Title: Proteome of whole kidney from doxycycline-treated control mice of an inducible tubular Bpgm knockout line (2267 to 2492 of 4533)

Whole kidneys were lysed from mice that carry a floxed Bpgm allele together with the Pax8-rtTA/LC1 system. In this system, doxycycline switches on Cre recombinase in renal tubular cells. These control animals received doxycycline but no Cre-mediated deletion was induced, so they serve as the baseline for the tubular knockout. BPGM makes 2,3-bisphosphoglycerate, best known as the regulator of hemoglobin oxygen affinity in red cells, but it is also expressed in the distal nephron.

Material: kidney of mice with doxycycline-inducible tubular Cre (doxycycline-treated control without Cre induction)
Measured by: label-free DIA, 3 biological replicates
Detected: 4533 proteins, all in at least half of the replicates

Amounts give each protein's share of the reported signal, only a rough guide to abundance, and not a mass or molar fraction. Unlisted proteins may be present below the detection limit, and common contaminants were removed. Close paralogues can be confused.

gene	accession	description	amount (ppm)	detected_in
Spg7	Q3ULF4	Mitochondrial inner membrane m-AAA protease component paraplegin	29	3/3
Rbm14	Q8C2Q3	RNA-binding protein 14	29	3/3
Dctn3	Q9Z0Y1	Dynactin subunit 3	29	3/3
Igbp1	Q61249	Immunoglobulin-binding protein 1	29	3/3
P01878	P01878	Ig alpha chain C region	29	3/3
Dcn	P28654	Decorin	29	3/3
Nrdc	Q8BHG1	Nardilysin	29	3/3
Reep6	Q9JM62	Receptor expression-enhancing protein 6	29	3/3
Rnf213	E9Q555	E3 ubiquitin-protein ligase RNF213	29	3/3
Acyp1	P56376	Acylphosphatase-1	29	3/3
Farp2	Q91VS8	FERM, ARHGEF and pleckstrin domain-containing protein 2	29	3/3
Ralb	Q9JIW9	Ras-related protein Ral-B	28	3/3
Pawr	Q925B0	PRKC apoptosis WT1 regulator protein	28	3/3
Llgl2	Q3TJ91	LLGL scribble cell polarity complex component 2	28	3/3
Nudt3	Q9JI46	Diphosphoinositol polyphosphate phosphohydrolase 1	28	3/3
Thap4	Q6P3Z3	Peroxynitrite isomerase THAP4	28	3/3
Rabl3	Q9D4V7	Rab-like protein 3	28	3/3
Mocs3	A2BDX3	Adenylyltransferase and sulfurtransferase MOCS3	28	3/3
Degs1	O09005	Sphingolipid delta(4)-desaturase DES1	28	3/3
FAM120A	Q6A0A9	Constitutive coactivator of PPAR-gamma-like protein 1	28	3/3
Rbx1	P62878	E3 ubiquitin-protein ligase RBX1	28	3/3
Impdh2	P24547	Inosine-5'-monophosphate dehydrogenase 2	28	3/3
Tpd52l1	O54818	Tumor protein D53	28	2/3
Gphn	Q8BUV3	Gephyrin	28	3/3
Cnn1	Q08091	Calponin-1	28	3/3
Cfi	Q61129	Complement factor I	28	3/3
Sfxn5	Q925N0	Sideroflexin-5	28	3/3
Slc25a35	Q5SWT3	Solute carrier family 25 member 35	28	3/3
Ddx21	Q9JIK5	Nucleolar RNA helicase 2	28	3/3
Htatip2	Q9Z2G9	Protein HTATIP2	28	3/3
Nap1l1	P28656	Nucleosome assembly protein 1-like 1	28	3/3
Slc6a13	P31649	Sodium- and chloride-dependent GABA transporter 2	28	3/3
Slc30a9	Q5IRJ6	Proton-coupled zinc antiporter SLC30A9, mitochondrial	28	3/3
Orm1	Q60590	Alpha-1-acid glycoprotein 1	28	3/3
Nhp2	Q9CRB2	H/ACA ribonucleoprotein complex subunit 2	28	3/3
Mrpl19	Q9D338	Large ribosomal subunit protein bL19m	28	3/3
Coro1a	O89053	Coronin-1A	28	3/3
Srsf6	Q3TWW8	Serine/arginine-rich splicing factor 6	28	3/3
Dhrs3	O88876	Short-chain dehydrogenase/reductase 3	28	3/3
Galns	Q571E4	N-acetylgalactosamine-6-sulfatase	27	3/3
Lims2/Lims1	Q91XD2	LIM and senescent cell antigen-like-containing domain protein 2	27	3/3
Flot2	Q60634	Flotillin-2	27	3/3
Stx6	Q9JKK1	Syntaxin-6	27	3/3
Fn3k	Q9ER35	Fructosamine-3-kinase	27	3/3
Slc2a5	Q9WV38	Solute carrier family 2, facilitated glucose transporter member 5	27	3/3
Cr1l	Q64735	Complement component receptor 1-like protein	27	3/3
Mprip	P97434	Myosin phosphatase Rho-interacting protein	27	3/3
Cryab	P23927	Alpha-crystallin B chain	27	3/3
Plcb3	P51432	1-phosphatidylinositol 4,5-bisphosphate phosphodiesterase beta-3	27	3/3
Ctnna2	Q61301	Catenin alpha-2	27	3/3
Csrp2	P97314	Cysteine and glycine-rich protein 2	27	3/3
Niban2	Q8R1F1	Protein Niban 2	27	3/3
Snx17	Q8BVL3	Sorting nexin-17	27	3/3
Mfn2	Q80U63	Mitofusin-2	27	3/3
Yme1l1	O88967	ATP-dependent zinc metalloprotease YME1L1	27	3/3
Abi1	Q8CBW3	Abl interactor 1	27	3/3
Tefm	Q5SSK3	Transcription elongation factor, mitochondrial	27	3/3
Mrpl15	Q9CPR5	Large ribosomal subunit protein uL15m	27	3/3
Yipf3	Q3UDR8	Protein YIPF3	27	3/3
Clcc1	Q99LI2	Chloride channel CLIC-like protein 1	27	3/3
Tbc1d10a	P58802	TBC1 domain family member 10A	27	3/3
Tbca	P48428	Tubulin-specific chaperone A	27	3/3
Actl6a	Q9Z2N8	Actin-like protein 6A	27	3/3
Alg2	Q9DBE8	Alpha-1,3/1,6-mannosyltransferase ALG2	27	3/3
Scfd1	Q8BRF7	Sec1 family domain-containing protein 1	27	3/3
Fmo4	Q8VHG0	Dimethylaniline monooxygenase [N-oxide-forming] 4	27	3/3
Elp3	Q9CZX0	Elongator complex protein 3	27	3/3
Rab11fip5	Q8R361	Rab11 family-interacting protein 5	27	3/3
Abca3	Q8R420	Phospholipid-transporting ATPase ABCA3	27	3/3
Ilvbl	Q8BU33	2-hydroxyacyl-CoA lyase 2	27	3/3
Farp1	F8VPU2	FERM, ARHGEF and pleckstrin domain-containing protein 1	27	3/3
Trappc2l	Q9JME7	Trafficking protein particle complex subunit 2-like protein	27	3/3
Mrps10	Q80ZK0	Small ribosomal subunit protein uS10m	27	3/3
Coa3	Q9D2R6	Cytochrome c oxidase assembly factor 3 homolog, mitochondrial	27	3/3
Ndufaf1	Q9CWX2	Complex I intermediate-associated protein 30, mitochondrial	27	3/3
P06330	P06330	Ig heavy chain V region AC38 205.12	27	3/3
Kpna3	O35344	Importin subunit alpha-4	27	3/3
Tjp1	P39447	Tight junction protein 1	27	3/3
Ahsg	P29699	Alpha-2-HS-glycoprotein	27	3/3
Enpp6	Q8BGN3	Glycerophosphocholine cholinephosphodiesterase ENPP6	26	3/3
Palm	Q9Z0P4	Paralemmin-1	26	3/3
Emc4	Q9CZX9	ER membrane protein complex subunit 4	26	3/3
Nop56	Q9D6Z1	Nucleolar protein 56	26	3/3
Chmp1b1	Q99LU0	Charged multivesicular body protein 1B1	26	3/3
Ckap4	Q8BMK4	Cytoskeleton-associated protein 4	26	3/3
Ctbs	Q8R242	Di-N-acetylchitobiase	26	3/3
Ecpas	Q6PDI5	Proteasome adapter and scaffold protein ECM29	26	3/3
Pip5k1a	P70182	Phosphatidylinositol 4-phosphate 5-kinase type-1 alpha	26	2/3
Manf	Q9CXI5	Mesencephalic astrocyte-derived neurotrophic factor	26	3/3
Aif1l	Q9EQX4	Allograft inflammatory factor 1-like	26	3/3
Nt5c3a	Q9D020	Cytosolic 5'-nucleotidase 3A	26	3/3
Mrps15	Q9DC71	Small ribosomal subunit protein uS15m	26	3/3
Mrps7	Q80X85	Small ribosomal subunit protein uS7m	26	3/3
Cpped1	Q8BFS6	Serine/threonine-protein phosphatase CPPED1	26	3/3
Cyfip1	Q7TMB8	Cytoplasmic FMR1-interacting protein 1	26	3/3
Uchl3	Q9JKB1	Ubiquitin carboxyl-terminal hydrolase isozyme L3	26	3/3
Ubxn1	Q922Y1	UBX domain-containing protein 1	26	3/3
Cops3	O88543	COP9 signalosome complex subunit 3	26	3/3
Mia2	Q91ZV0	Melanoma inhibitory activity protein 2	26	3/3
Ube3a	O08759	Ubiquitin-protein ligase E3A	26	3/3
Smc1a	Q9CU62	Structural maintenance of chromosomes protein 1A	26	3/3
Cog6	Q8R3I3	Conserved oligomeric Golgi complex subunit 6	26	3/3
Abhd10	Q6PE15	Palmitoyl-protein thioesterase ABHD10, mitochondrial	26	3/3
Mta2	Q9R190	Metastasis-associated protein MTA2	26	3/3
Ttc36	Q8VBW8	Tetratricopeptide repeat protein 36	26	3/3
Rab4a	P56371	Ras-related protein Rab-4A	26	3/3
Nup98	Q6PFD9	Nuclear pore complex protein Nup98-Nup96	26	3/3
Mpv17l	Q99MS3	Mpv17-like protein	26	3/3
Tgfbi	P82198	Transforming growth factor-beta-induced protein ig-h3	26	3/3
Slc39a7	Q31125	Zinc transporter SLC39A7	26	3/3
Usp9x	P70398	Ubiquitin carboxyl-terminal hydrolase 9X	26	3/3
Osbpl6	Q8BXR9	Oxysterol-binding protein-related protein 6	26	3/3
Pdlim2	Q8R1G6	PDZ and LIM domain protein 2	26	3/3
Ank1	Q02357	Ankyrin-1	26	3/3
Cyp2a4/Cyp2a5	P15392	Cytochrome P450 2A4	26	3/3
Ccdc47	Q9D024	PAT complex subunit CCDC47	26	3/3
Nek7	Q9ES74	Serine/threonine-protein kinase Nek7	26	3/3
Lbr	Q3U9G9	Delta(14)-sterol reductase LBR	26	3/3
Fbln5	Q9WVH9	Fibulin-5	26	3/3
Skic8	Q9ERF3	Superkiller complex protein 8	26	3/3
Trappc1	Q5NCF2	Trafficking protein particle complex subunit 1	26	3/3
Fabp7	P51880	Fatty acid-binding protein, brain	26	3/3
Gpt2	Q8BGT5	Alanine aminotransferase 2	26	3/3
Slc25a17	O70579	Peroxisomal membrane protein PMP34	26	3/3
Ddx42	Q810A7	ATP-dependent RNA helicase DDX42	26	3/3
Nqo2	Q9JI75	Ribosyldihydronicotinamide dehydrogenase [quinone]	25	3/3
Cdhr2	E9Q7P9	Cadherin-related family member 2	25	3/3
Comtd1	Q8BIG7	Catechol O-methyltransferase domain-containing protein 1	25	3/3
Mrps2	Q924T2	Small ribosomal subunit protein uS2m	25	3/3
Dhdh	Q9DBB8	Trans-1,2-dihydrobenzene-1,2-diol dehydrogenase	25	3/3
Armc1	Q9D7A8	Armadillo repeat-containing protein 1	25	3/3
Parl	Q5XJY4	Presenilin-associated rhomboid-like protein, mitochondrial	25	3/3
Xrcc6	P23475	X-ray repair cross-complementing protein 6	25	3/3
Memo1	Q91VH6	Protein MEMO1	25	3/3
B2m	P01887	Beta-2-microglobulin	25	3/3
Nudt5	Q9JKX6	ADP-sugar pyrophosphatase	25	3/3
Myo1b	P46735	Unconventional myosin-Ib	25	3/3
Pex14	Q9R0A0	Peroxisomal membrane protein PEX14	25	3/3
Gcnt1	Q09324	Beta-1,3-galactosyl-O-glycosyl-glycoprotein beta-1,6-N-acetylglucosaminyltransferase	25	3/3
F2	P19221	Prothrombin	25	3/3
Bola2	Q8BGS2	BolA-like protein 2	25	3/3
Arfip2	Q8K221	Arfaptin-2	25	3/3
Pgrmc2	Q80UU9	Membrane-associated progesterone receptor component 2	25	3/3
Gorasp2	Q99JX3	Golgi reassembly-stacking protein 2	25	3/3
Sec62	Q8BU14	Translocation protein SEC62	25	3/3
Ptpmt1	Q66GT5	Phosphatidylglycerophosphatase and protein-tyrosine phosphatase 1	25	3/3
Ankrd17	Q99NH0	Ankyrin repeat domain-containing protein 17	25	3/3
Umps	P13439	Uridine 5'-monophosphate synthase	25	3/3
Nploc4	P60670	Nuclear protein localization protein 4 homolog	25	3/3
Ints1	Q6P4S8	Integrator complex subunit 1	25	3/3
Afm	O89020	Afamin	25	3/3
Lsm8	Q6ZWM4	U6 snRNA-associated Sm-like protein LSm8	25	3/3
Xpnpep3	B7ZMP1	Xaa-Pro aminopeptidase 3	25	3/3
Pspc1	Q8R326	Paraspeckle component 1	25	3/3
Nfu1	Q9QZ23	NFU1 iron-sulfur cluster scaffold homolog, mitochondrial	25	3/3
Mrps22	Q9CXW2	Small ribosomal subunit protein mS22	25	3/3
Nae1	Q8VBW6	NEDD8-activating enzyme E1 regulatory subunit	25	3/3
Sae1	Q9R1T2	SUMO-activating enzyme subunit 1	24	3/3
Eng	Q63961	Endoglin	24	3/3
Nudcd3	Q8R1N4	NudC domain-containing protein 3	24	3/3
Slc12a6	Q924N4	Solute carrier family 12 member 6	24	3/3
Fbxo7	Q3U7U3	F-box only protein 7	24	3/3
Wars2	Q9CYK1	Tryptophan--tRNA ligase, mitochondrial	24	3/3
Tmem143	Q8VD26	Transmembrane protein 143	24	3/3
Polr2b	Q8CFI7	DNA-directed RNA polymerase II subunit RPB2	24	3/3
Pld3	O35405	5'-3' exonuclease PLD3	24	3/3
Setd3	Q91WC0	Actin-histidine N-methyltransferase	24	3/3
Mrps18a	Q99N85	Large ribosomal subunit protein mL66	24	3/3
Cyp2d9	P11714	Cytochrome P450 2D9	24	3/3
Tamm41	Q3TUH1	Phosphatidate cytidylyltransferase, mitochondrial	24	3/3
Mrps25	Q9D125	Small ribosomal subunit protein mS25	24	3/3
Elmo3	Q8BYZ7	Engulfment and cell motility protein 3	24	3/3
Map2k4	P47809	Dual specificity mitogen-activated protein kinase kinase 4	24	3/3
Prxl2b	Q9DB60	Prostamide/prostaglandin F synthase	24	3/3
Slc12a2	P55012	Solute carrier family 12 member 2	24	3/3
Mcam	Q8R2Y2	Cell surface glycoprotein MUC18	24	3/3
Fkbp15	Q6P9Q6	FK506-binding protein 15	24	3/3
Btd	Q8CIF4	Biotinidase	24	3/3
Etfrf1	Q91V16	Electron transfer flavoprotein regulatory factor 1	24	3/3
Ddi2	A2ADY9	Protein DDI1 homolog 2	24	3/3
Spryd7	Q3TFQ1	SPRY domain-containing protein 7	24	3/3
Hcfc1	Q61191	Host cell factor 1	24	3/3
Mup1/Mup2	P11588	Major urinary protein 1	24	3/3
Ambp	Q07456	Protein AMBP	24	3/3
Ptpn11	P35235	Tyrosine-protein phosphatase non-receptor type 11	24	3/3
Syngr1	O55100	Synaptogyrin-1	24	3/3
Vps13c	Q8BX70	Intermembrane lipid transfer protein VPS13C	24	3/3
Mrpl17	Q9D8P4	Large ribosomal subunit protein bL17m	24	3/3
Myof	Q69ZN7	Myoferlin	24	3/3
Fkbp5	Q64378	Peptidyl-prolyl cis-trans isomerase FKBP5	24	3/3
Xrcc5	P27641	X-ray repair cross-complementing protein 5	24	3/3
Ppl	Q9R269	Periplakin	24	2/3
Elob	P62869	Elongin-B	24	3/3
Cops6	O88545	COP9 signalosome complex subunit 6	24	3/3
Atp13a1	Q9EPE9	Endoplasmic reticulum transmembrane helix translocase	23	3/3
Osbpl3	Q9DBS9	Oxysterol-binding protein-related protein 3	23	3/3
Ppt1	O88531	Palmitoyl-protein thioesterase 1	23	3/3
Eif4g3	Q80XI3	Eukaryotic translation initiation factor 4 gamma 3	23	3/3
Acot11	Q8VHQ9	Acyl-coenzyme A thioesterase 11	23	3/3
Mapk14	P47811	Mitogen-activated protein kinase 14	23	3/3
Lsm6	P62313	U6 snRNA-associated Sm-like protein LSm6	23	3/3
Map7	O88735	Ensconsin	23	3/3
Pigs	Q6PD26	GPI-anchor transamidase component PIGS	23	3/3
Gpt	Q8QZR5	Alanine aminotransferase 1	23	3/3
Cul3	Q9JLV5	Cullin-3	23	3/3
Atl3	Q91YH5	Atlastin-3	23	3/3
Sec23ip	Q6NZC7	SEC23-interacting protein	23	3/3
Tmx1	Q8VBT0	Thioredoxin-related transmembrane protein 1	23	3/3
Ddo	Q922Z0	D-aspartate oxidase	23	3/3
Them6	Q80ZW2	Protein THEM6	23	3/3
Dmd	P11531	Dystrophin	23	3/3
Usp10	P52479	Ubiquitin carboxyl-terminal hydrolase 10	23	3/3
Nubpl	Q9CWD8	Iron-sulfur cluster transfer protein NUBPL	23	3/3
Fbxo6	Q9QZN4	F-box only protein 6	23	3/3
Rufy3	Q9D394	Protein RUFY3	23	3/3
Rab9a	Q9R0M6	Ras-related protein Rab-9A	23	3/3
Gopc	Q8BH60	Golgi-associated PDZ and coiled-coil motif-containing protein	23	3/3
Gak	Q99KY4	Cyclin-G-associated kinase	23	3/3
U2surp	Q6NV83	U2 snRNP-associated SURP motif-containing protein	23	3/3
Glmp	Q9JHJ3	Glycosylated lysosomal membrane protein	23	3/3
Slc19a1	P41438	Reduced folate transporter	23	3/3
Mtor	Q9JLN9	Serine/threonine-protein kinase mTOR	23	3/3
Dock9	Q8BIK4	Dedicator of cytokinesis protein 9	23	3/3
Pdcd4	Q61823	Programmed cell death protein 4	23	3/3
Tpd52	Q62393	Tumor protein D52	23	3/3
Efhd2	Q9D8Y0	EF-hand domain-containing protein D2	23	3/3